## Pyruvate dehydrogenase E1 component subunit alpha (PDHA1), Oryctolagus cuniculus

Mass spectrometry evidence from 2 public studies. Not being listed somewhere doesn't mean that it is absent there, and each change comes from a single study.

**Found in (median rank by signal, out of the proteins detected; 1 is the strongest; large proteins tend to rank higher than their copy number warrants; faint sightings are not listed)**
• heart left ventricle	rank 120 of 4300 (1 study)
• liver	rank 580 of 1100 (1 study)
• liver (Oryctolagus cuniculus with Rabbit haemorrhagic disease virus)	rank 700 of 1200 (1 study)